## CDDO-Me in uninduced human NCI-H1299 cells carrying inducible ZNF746: targeted NRF2-pathway panel

NCI-H1299 lung adenocarcinoma cells engineered with a doxycycline-inducible ZNF746 (PARIS) transgene were kept without doxycycline, so the transgene stays off. They were then treated with CDDO-Me or left untreated. CDDO-Me blocks KEAP1-dependent degradation of NRF2 and so activates NRF2 target genes. Proteins were quantified by targeted mass spectrometry with heavy-isotope peptide standards.

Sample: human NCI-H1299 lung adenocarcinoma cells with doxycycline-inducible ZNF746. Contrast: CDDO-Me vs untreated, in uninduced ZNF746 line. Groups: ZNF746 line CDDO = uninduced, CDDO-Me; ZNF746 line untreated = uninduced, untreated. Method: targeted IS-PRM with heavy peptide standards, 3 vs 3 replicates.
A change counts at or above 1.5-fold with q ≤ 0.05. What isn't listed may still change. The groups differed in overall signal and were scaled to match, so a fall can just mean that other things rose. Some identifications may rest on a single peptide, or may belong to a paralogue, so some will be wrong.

Of 56 proteins compared, 9 were higher and 3 lower in “ZNF746 line CDDO” than in “ZNF746 line untreated”.

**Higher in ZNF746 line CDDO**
HMOX1: 29×, 3/3 agree, q=4e-09; SRXN1: 5.4×, 3/3 agree, q=0.0002; SLC7A11: 3.8×, 2/2 agree, q=0.0007; GCLM: 3.1×, 3/3 agree, q=8e-07; SQSTM1: 3.1×, 3/3 agree, q=8e-07; NFE2L2: 2.6×, 3/3 agree, q=8e-06; NQO1: 1.9×, 3/3 agree, q=0.0002; PIR: 1.8×, 3/3 agree, q=0.0001; DNAJB4: 1.6×, 3/3 agree, q=0.0007.

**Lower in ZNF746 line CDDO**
GPX4: 2×, 3/3 agree, q=8e-06; NR2F6: 1.7×, 3/3 agree, q=0.0002; DHFR: 1.6×, 3/3 agree, q=0.0005.

Heme oxygenase 1 shows by far the largest induction. It is followed by other NRF2 targets: sulfiredoxin, SLC7A11, GCLM, sequestosome-1 and NQO1. GPX4, NR2F6 and dihydrofolate reductase decrease modestly.